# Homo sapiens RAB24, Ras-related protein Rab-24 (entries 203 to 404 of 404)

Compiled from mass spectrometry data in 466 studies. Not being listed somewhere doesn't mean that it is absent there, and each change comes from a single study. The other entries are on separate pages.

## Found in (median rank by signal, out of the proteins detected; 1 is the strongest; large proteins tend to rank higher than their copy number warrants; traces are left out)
• dermal fibroblasts  #3700 of 5900 (5 studies, 2200 to 4500)
• Merkel cell carcinoma xenograft tumor (Homo sapiens with Mus musculus)  #5100 of 11000 (1 study)
• Ishikawa cells  #4000 of 6800 (1 study)
• LGG275 astrocytoma cells  #3600 of 5300 (1 study)
• SW480 cells  #4200 of 7400 (6 studies, 2500 to 6300)
• fibroblasts (Homo sapiens with human cytomegalovirus)  #4000 of 6600 (1 study)
• cardiac organoids  #4000 of 6600 (1 study)
• LP-1 cells  #4400 of 8100 (1 study)
• WM239A cells  #4200 of 7200 (1 study)
• monocyte-derived macrophages  #3700 of 5800 (5 studies, 2400 to 3900)
• OPM-2 cells  #4400 of 8100 (1 study)
• OCI-AML3 cells  #3900 of 6000 (1 study)
• HMC3 cells  #4500 of 8100 (2 studies, 4200 to 4700)
• U2OS cells  #4400 of 7700 (6 studies, 2000 to 5800)
• T-REx-293 cells  #4700 of 8900 (1 study)
• iPSC-derived neuronal cells  #4400 of 7600 (1 study)
• lung  #5000 of 9800 (2 studies, 4400 to 5500)
• NCI-H2030 cells  #4000 of 6200 (1 study)
• A549 cells (Homo sapiens with Influenza A virus)  #4700 of 8600 (3 studies, 3200 to 4700)
• A375 cells  #4500 of 8000 (5 studies, 3000 to 5200)
• jejunal enterocytes  #4000 of 6200 (1 study)
• tumor  #4000 of 6200 (1 study)
• MCF-7 cells  #4300 of 7100 (12 studies, middle half 3700 to 4600)
• HepG2 cells  #4500 of 7800 (10 studies, middle half 3500 to 5000)
• liver metastasis  #4300 of 7000 (1 study)
• OCI-AML2 cells  #4000 of 6100 (1 study)
• GP2d cells  #4200 of 6700 (1 study)
• NALM-6 cells  #4600 of 8100 (1 study)
• U-87 MG cells  #4600 of 7900 (2 studies, 4300 to 4900)
• metastatic pancreatic ductal adenocarcinoma tumor  #4300 of 7000 (1 study)
• pancreatic tumor  #4700 of 8200 (2 studies, 4600 to 4800)
• white matter  #4300 of 6900 (1 study)
• melanoma  #4400 of 7300 (3 studies, 3000 to 4900)
• peripheral blood leukemia cells  #3900 of 5700 (2 studies)
• patient-derived tumoroids  #4200 of 6600 (1 study)
• embryoid bodies  #4400 of 7200 (1 study)
• U1 cells (Homo sapiens with Human immunodeficiency virus 1)  #4200 of 6400 (1 study)
• Calu-3 cells (Homo sapiens with Severe acute respiratory syndrome coronavirus 2)  #4500 of 7400 (3 studies, 3600 to 4800)
• fibroblasts  #4500 of 7500 (2 studies, 4300 to 4600)
• A375R cells  #3900 of 5600 (1 study)
• A549 cells  #4500 of 7600 (12 studies, middle half 4100 to 4900)
• synovial membrane  #4300 of 7000 (1 study)
• NCI-H1975 cells  #4600 of 7900 (1 study)
• prostate cancer organoids  #4400 of 7100 (1 study)
• Calu-3 cells  #4500 of 7400 (2 studies, 4200 to 4800)
• PC-3 cells  #4600 of 7500 (4 studies, 3400 to 4700)
• T24 cells  #4600 of 7700 (2 studies, 3700 to 5600)
• dermal microvascular endothelial cells  #4200 of 6500 (1 study)
• breast  #4000 of 5900 (1 study)
• OV81.2 cells  #4500 of 7200 (1 study)
• esophagus  #4100 of 6000 (1 study)
• colorectal tumor  #5300 of 10000 (1 study)
• DAOY cells  #4500 of 7000 (1 study)
• GSC456 glioblastoma stem cells  #4500 of 7000 (1 study)
• BT-549 cells  #4600 of 7200 (2 studies, 4300 to 4800)
• MDA-MB-468 cells  #4400 of 6700 (3 studies, 2800 to 5400)
• intestinal organoid monolayers (Homo sapiens with microbial community)  #4300 of 6300 (1 study)
• fibroblasts (Homo sapiens with Murine respirovirus)  #4600 of 7300 (1 study)
• cholangiocytes  #4700 of 7500 (1 study)
• Caco-2 cells (Homo sapiens with Severe acute respiratory syndrome coronavirus 2)  #4700 of 7400 (1 study)
• NCI-H929 cells  #5100 of 8500 (1 study)
• LNCaP AI cells  #4500 of 6700 (1 study)
• Caco-2 cells  #4700 of 7400 (1 study)
• lentoid bodies  #5100 of 8700 (1 study)
• TEX cells  #4500 of 6800 (1 study)
• cardiac endothelial cells  #5100 of 8400 (1 study)
• embryonic stem cells  #5300 of 8900 (3 studies, 4200 to 5900)
• BT-20 cells  #5000 of 8100 (1 study)
• kidney tubular epithelial cells  #5400 of 9200 (1 study)
• RC-K8 cells  #5000 of 7800 (1 study)
• LPS141 cells  #4600 of 6600 (1 study)
• MD55A3 cells  #5000 of 7700 (1 study)
• HFFF-TERT fibroblasts (Homo sapiens with Human betaherpesvirus 5)  #4700 of 7000 (2 studies, 4200 to 5300)
• HT-29 cells  #4700 of 6800 (1 study)
• HUVEC  #5400 of 8900 (2 studies, 5300 to 5600)
• OVCAR-3 cells  #5400 of 8700 (2 studies, 4200 to 6600)
• SU.86.86 cells  #5200 of 7900 (1 study)
• SUM159PT cells  #4900 of 7200 (1 study)
• LS180 cells  #6100 of 11000 (1 study)
• aortic endothelial cells  #5400 of 8600 (1 study)
• KYSE-270 cells  #5300 of 8300 (1 study)
• MEL202 R625G-DEG cells  #5200 of 7900 (1 study)
• endothelial colony forming cells  #5400 of 8300 (1 study)
• cultured cancer cells  #5400 of 8300 (1 study)
• induced pluripotent stem cells  #5200 of 7800 (7 studies, 3800 to 6100)
• liver endothelial cells  #5400 of 8400 (1 study)
• lung endothelial cells  #5500 of 8500 (1 study)
• trophectoderm-like cells  #5600 of 8600 (1 study)
• brain endothelial cells  #5500 of 8500 (1 study)
• JJN-3 cells  #5500 of 8400 (1 study)
• iPSC-derived macrophages  #5800 of 9100 (1 study)
• 1321N1 cells  #6300 of 11000 (1 study)
• PANC-1 cells  #5400 of 7800 (3 studies, 3800 to 5900)
• kidney endothelial cells  #5700 of 8500 (1 study)
• blood outgrowth endothelial cells  #5700 of 8300 (1 study)
• COR-L24 cells  #5900 of 8500 (1 study)

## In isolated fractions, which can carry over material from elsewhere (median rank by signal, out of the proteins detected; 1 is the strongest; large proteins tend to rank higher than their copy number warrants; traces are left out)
• P493-6 cells, membranes  #440 of 2700 (1 study)
• THP-1 macrophages, lipid droplets  #430 of 1600 (1 study)
• HEK293T cells, mitochondria  #630 of 2900 (1 study)
• neuroblastoma xenograft, plasma membrane  #930 of 4300 (1 study)
• SH-SY5Y cells, mitochondria  #780 of 3000 (1 study)
• SHEP21N cells, membranes  #910 of 3200 (1 study)
• glioblastoma cells, mitochondria-associated membranes  #1600 of 7500 (1 study)
• SK-N-BE(2)-C cells, plasma membrane  #1400 of 4900 (1 study)
• A549 cells, late endosomes (Homo sapiens with Influenza A virus)  #1900 of 7200 (1 study)

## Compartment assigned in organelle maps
• mitochondrion (UniProt gives cytoplasm and cytosol)  NCI-H727 cells, MRC-5 cells, iPSC-CMs
• endoplasmic reticulum (UniProt gives cytoplasm and cytosol)  HEK293 cells, iNeurons

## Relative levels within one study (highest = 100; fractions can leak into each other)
• LCC2 cells 100, BT-549 cells 71, MCF7 cells 70, SK-BR-3 cells 70, down to HCC70 cells 41
• T47D cells 100, MDA-MB-157 cells 92, HCC1419 cells 71, CAL-51 cells 70, down to SUM149PT cells 33
• SUM185PE cells 100, MDA-MB-468 cells 45, MDA-MB-231 cells 44, MDA-MB-453 cells 44, down to HCC1937 cells 27
• Kupffer cells 100, hepatocytes 23, hepatic stellate cells 16, liver sinusoidal endothelial cells 5
• SK-MEL-3 cells 100, SH-4 cells 38, A375 cells 29, SK-MEL-1 cells 28, down to RPMI-7951 cells 16
• COG-LL-394h cells 100, Kasumi-10 cells 86, TALL-104 cells 75, MHH-CALL-4 cells 64, down to MOLT-4 cells 20
• TT cells 100, SU.86.86 cells 41, KYSE-270 cells 40, COR-L24 cells 38
• HEK293T cells 100, SK-N-AS cells 97, Jurkat cells 66, CAL-33 cells 33
• HEK293T cells 100, RPE1 cells 72, U2OS cells 53, HCT116 cells 22
• SNU-182 cells 100, HLE cells 98, HLF cells 90, HuH-6 cells 78, down to Hep3B cells 24
• SK-MEL-2 cells 100, K562 cells 87, MCF7 cells 68, Jurkat cells 57, down to A431 cells 17
• SNU-182 cells 100, HLE cells 98, HLF cells 89, Huh-6 cells 78, down to Hep3B cells 24
• fractions of HEK293T cells: REEP5-positive ER membrane vesicles 100, microsomes 21, whole 14

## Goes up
• human cerebral organoids derived from stem cells; day 70 vs day 0 of differentiation: 1.4-fold (n=4)
• human cerebral organoids derived from stem cells; day 120 vs day 0 of differentiation: 1.6-fold (n=4)
• 10-week cortical organoids differentiated from human induced pluripotent stem cells vs human induced pluripotent stem cells (UCLiOO017-A-1 line); cortical organoids (IDMA medium) vs undifferentiated iPSCs: 3.7-fold (n=3)
• 10-week cortical organoids differentiated from human induced pluripotent stem cells vs human induced pluripotent stem cells (UCLiOO017-A-1 line); cortical organoids (BrainPhys medium) vs undifferentiated iPSCs: 3.9-fold (n=3)
• cultured human cells (FamC set); Torin plus ATR inhibitor vs Torin alone: 1.3-fold (n=4)
• microdissected parenchymal regions of pancreas from pancreatic ductal adenocarcinoma patients; neoplastic parenchyma vs histologically healthy acinar parenchyma: 1.8-fold (n=9)
• human gingival fibroblasts cultured in vitro; HSV-1 infection 36 h vs 0 h: 1.7-fold (n=3)
• human gingival fibroblasts cultured in vitro; HSV-1 infection 48 h vs 0 h: 2-fold (n=3)
• human gingival fibroblasts cultured in vitro; HSV-1 infection 72 h vs 0 h: 1.8-fold (n=3)
• patient-derived GNS166 glioma stem cells cultured as adherent neural stem cell cultures; 5 µM FRB44 vs untreated: 1.9-fold (n=4)
• patient-derived GNS166 glioma stem cells cultured as adherent neural stem cell cultures; 5 µM FRB56 vs untreated: 1.7-fold (n=4)
• human HCC827 lung adenocarcinoma cells; gefitinib-resistant HCC827/GR vs parental HCC827: 2.2-fold (n=3)
• CD34-positive hematopoietic stem cells from mobilized peripheral blood of healthy donors, expanded in vitro; 14 days on 2D polystyrene vs day 0: 1.5-fold (n=4)
• human HMC3 microglial cells; Torin2 (24 h) vs DMSO: 1.8-fold (n=3)
• NP-40-insoluble fraction of human IMR90 lung fibroblasts; replicative senescent vs proliferative, both ATP-supplemented: 1.6-fold (n=4)
• proliferative early-passage human IMR90 lung fibroblasts; Inflachromene (5 days) vs untreated: 1.6-fold (n=3)
• human iPSC-derived cardiomyocytes; day 60 vs day 5 of maturation, wild type: 6.1-fold (n=3)
• human iPSC-derived cardiomyocytes; day 60 vs day 5 of maturation, cTnC D65A mutant: 23-fold (n=3)
• human induced pluripotent stem cells differentiated into keratinocytes in culture; day 17 of differentiation vs day 0: 2.8-fold (n=5)
• human KOLF2.1J iPSCs differentiated into neurons in culture; day 7 of neuronal differentiation vs undifferentiated iPSCs: 1.8-fold (n=5)
• human KOLF2.1J iPSCs differentiated into neurons in culture; day 10 of neuronal differentiation vs undifferentiated iPSCs: 1.7-fold (n=5)
• human KOLF2.1J iPSCs differentiated into neurons in culture; day 14 of neuronal differentiation vs undifferentiated iPSCs: 2.4-fold (n=5)
• human KOLF2.1J iPSCs differentiated into neurons in culture; day 21 of neuronal differentiation vs undifferentiated iPSCs: 3.7-fold (n=5)
• human KOLF2.1J iPSCs differentiated into neurons in culture; day 28 of neuronal differentiation vs undifferentiated iPSCs: 4.6-fold (n=5)
• human Ff-I01 iPSCs differentiated into hepatocyte-like cells in 2D culture; day 9 of differentiation vs day 0 iPSCs: 1.4-fold (n=3)
• human Ff-I01 iPSCs differentiated into hepatocyte-like cells in 2D culture; day 11 of differentiation vs day 0 iPSCs: 2-fold (n=3)
• human Ff-I01 iPSCs differentiated into hepatocyte-like cells in 2D culture; day 13 of differentiation vs day 0 iPSCs: 3.2-fold (n=3)
• human Ff-I01 iPSCs differentiated into hepatocyte-like cells in 2D culture; day 17 of differentiation vs day 0 iPSCs: 3.3-fold (n=2)
• human Ff-I01 iPSCs differentiated into hepatocyte-like cells in 2D culture; day 21 of differentiation vs day 0 iPSCs: 2.5-fold (n=3)
• lysosomes isolated by Lyso-IP from human K562 CRISPRi cells (total lysosomal extract); ATP6V1E1 knockdown vs non-targeting control: 1.5-fold (n=3)
• human LNCaP cells grown in charcoal-stripped serum medium; 10 nM R1881 vs ethanol vehicle: 1.7-fold (n=3)
• human MCF7 breast cancer cells; long-term estrogen-deprived (LTED) vs parental, both serum-starved and unstimulated: 1.7-fold (n=3)
• human MCF7 breast cancer cells; tamoxifen-resistant (TAMR) vs parental, both serum-starved and unstimulated: 1.5-fold (n=3)
• human MCF7 breast cancer cells; long-term estrogen-deprived (LTED) cells in their own estrogen-free medium vs parental cells in normal medium: 2.2-fold (n=3)
• human MCF7 breast cancer cells; long-term estrogen deprivation vs parental regular medium: 2.5-fold (n=3)
• human MDA-MB-231 breast cancer cells; palbociclib (7 days) vs DMSO, in serum-containing medium: 1.3-fold (n=2)
• primary human myotubes differentiated in culture from skeletal muscle myoblasts in serum-free medium; IGF1 supplementation vs none, day 7 of differentiation: 3.4-fold (n=4)
• primary human myotubes differentiated in culture from skeletal muscle myoblasts in serum-free medium; day 10 vs day 1 of differentiation, with IGF1: 2.6-fold (n=4)
• pancreatic cells differentiated in vitro from human embryonic stem cell line HUES8; day 59 duct-like organoids vs day 13 pancreatic progenitors: 1.4-fold (n=3)
• human ReNcell neural stem cells differentiated into neurons; day 8 vs day 0 of neuronal induction, 2D culture: 1.4-fold (n=2)
• human ReNcell neural stem cells differentiated into neurons; day 18 vs day 0 of neuronal induction, 2D culture: 1.5-fold (n=2)
• human ReNcell neural stem cells differentiated into neurons; day 3 vs day 0 of neuronal induction, 3D culture: 1.4-fold (n=2)
• human ReNcell neural stem cells differentiated into neurons; day 8 vs day 0 of neuronal induction, 3D culture: 1.5-fold (n=2)
• human ReNcell neural stem cells differentiated into neurons; day 18 vs day 0 of neuronal induction, 3D culture: 1.4-fold (n=2)
• full-thickness skin biopsies from leg wounds of healthy older adults; 2 days after wounding vs 1 day after wounding: 1.5-fold (n=14)
• full-thickness skin biopsies from leg wounds of healthy older adults; 7 days after wounding vs 1 day after wounding: 1.4-fold (n=14)
• sonicate fluid from arthroplasty components removed at revision surgery from people; periprosthetic joint infection vs non-infectious arthroplasty failure: 7.6-fold (n=24)
• human U937 promonocytic cells; DON plus prostratin vs untreated: 1.3-fold (n=3)
• human WERI-RB1 retinoblastoma cells; etoposide-resistant WERI-ETOR vs parental WERI-RB1: 2-fold (n=5)

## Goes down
• human A375 melanoma cells; CR-1-31-B (10 nM, 36 h) vs DMSO: 1.8-fold (n=4)
• primary B cells isolated from human peripheral blood and cultured; EBV infection (2 days) vs uninfected: 1.5-fold (n=3)
• primary B cells isolated from human peripheral blood and cultured; EBV infection (4 days) vs uninfected: 1.6-fold (n=3)
• primary B cells isolated from human peripheral blood and cultured; EBV infection (7 days) vs uninfected: 1.4-fold (n=3)
• human induced pluripotent stem cells 201B7 vs human dermal fibroblasts HDF1388 in culture; iPSC 201B7 vs parental dermal fibroblasts: 2-fold (n=3)
• human induced pluripotent stem cells differentiated into keratinocytes in culture; passage 0 vs day 17 of differentiation: 2.2-fold (n=5)
• human K029A melanoma cells; chronic BRAF-inhibitor resistant vs parental, both DMSO-treated: 1.3-fold (n=3)
• chronically BRAF-inhibitor adapted human K029A melanoma cells; pitavastatin (24 h) vs DMSO, in LacZ-expressing cells: 1.5-fold (n=3)
• monocyte-derived myeloid cells from healthy human blood donors vs monocytes from healthy human blood donors; M1 macrophages vs monocytes: 2.3-fold (n=3)
• monocyte-derived myeloid cells from healthy human blood donors vs monocytes from healthy human blood donors; M2 macrophages vs monocytes: 3.1-fold (n=3)
• human PSN1 pancreatic cancer cells; JNJ-64619178 plus indisulam (96 h) vs DMSO: 1.6-fold (n=8)
• human RD embryonal rhabdomyosarcoma cells; STAU1 knockdown vs control: 1.8-fold (n=3)
• human induced pluripotent stem cell-derived retinal pigment epithelium monolayers; 48 h after enzymatic dissociation vs undissociated monolayer: 1.3-fold (n=3)
• human SK-N-BE2 neuroblastoma cells; VZV infection (22 h) vs uninfected: 1.8-fold (n=4)
• human SKOV3-IP1 ovarian cancer cells; 500 nM decitabine vs untreated: quantified only in control (n=3)
• tissue-engineered human veins; reconditioning with whole blood vs decellularized: 1.3-fold (n=15)

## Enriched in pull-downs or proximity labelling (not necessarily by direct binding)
• anti-FLAG pull-downs from human HaCaT keratinocytes expressing FLAG-tagged dengue virus envelope protein; E273T envelope pull-down vs control pull-down: quantified only in HaCaT E273T (n=3)
• anti-FLAG pull-downs of mitochondria from human HEK293 Flp-In T-REx cells; FLAG-TOM20 pull-down vs control pull-down: 2.4-fold (n=4)
• anti-FLAG pull-downs from mitochondria of human HEK293T cells; TOMM22-FLAG pull-down vs empty vector pull-down, both after tBu-PhoX crosslinking: 22-fold (n=5)
• biotin-azide Neutravidin pull-downs of photo-crosslinked probe-labelled proteins from human SJSA-1 cells; OP-1 probe (10 µM) vs null probe (20 µM): quantified only in OP-1 probe (n=4)
• biotin-azide Neutravidin pull-downs of photo-crosslinked probe-labelled proteins from human SJSA-1 cells; PP-2 probe (5 µM) vs null probe (20 µM): quantified only in PP-2 probe (n=4)

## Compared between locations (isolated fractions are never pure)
• Homo sapiens A549 cells; late vs early endosomes, infected without amphotericin B: 1.7-fold higher (n=3)
• archival FFPE triple-negative breast cancer tissue, laser-microdissected cellular neighborhoods; immune-enriched vs tumor-enriched cellular neighborhood: 2.1-fold higher (n=4)
• Homo sapiens CD4+ T cells; membrane/organelle fraction vs cytosol, resting cells: 1.8-fold higher (n=3)
• Homo sapiens; fibroblasts vs iPSCs: 1.4-fold higher (n=3)
• Homo sapiens; HLE cells vs PH5CH hepatocytes: 1.7-fold higher (n=3)
• Homo sapiens; KURAMOCHI vs OVSAHO cells: 1.9-fold lower (n=6)
• human neural stem cells; nucleus vs whole cell input: 1.7-fold higher (n=4)
• Homo sapiens; hSYN1::dTomato+ neurons vs SOX2::EGFP+ progenitors at day 40: 1.5-fold higher (n=3)
• Homo sapiens; hSYN1::dTomato+ neurons vs SOX2::EGFP+ progenitors at day 90: 1.3-fold higher (n=3)
• Homo sapiens; hSYN1::dTomato+ neurons vs SOX2::EGFP+ progenitors at day 120: 1.3-fold higher (n=3)
• Homo sapiens; islets vs exocrine tissue, non-pregnant: 1.7-fold higher (n=6)

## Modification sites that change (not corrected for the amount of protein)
• K104 ubiquitylation (GlyGly on lysine) (Q969Q5): left atrial appendage tissue of patients undergoing cardiac valve surgery; atrial fibrillation vs sinus rhythm: 1.7-fold lower (n=3)